## mrps6, Small ribosomal subunit protein bS6m in Danio rerio

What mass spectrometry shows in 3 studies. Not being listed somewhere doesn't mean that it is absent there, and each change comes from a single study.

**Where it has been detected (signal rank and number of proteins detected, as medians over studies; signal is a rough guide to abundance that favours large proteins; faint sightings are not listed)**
• liver; rank 2200 of 5200 (1 study)
• ventricle; rank 2900 of 5000 (1 study)
• PAC2 cells; rank 3300 of 6400 (1 study)
• atrium; rank 3600 of 5300 (1 study)

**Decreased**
• day 28 (late stationary phase) vs day 4 (early exponential phase) — zebrafish PAC2 embryonic cell line cultured cells — 1.6× (n=3)
• day 18 (early stationary phase) vs day 7 (mid-exponential phase) — zebrafish PAC2 embryonic cell line cultured cells — 2.1× (n=3)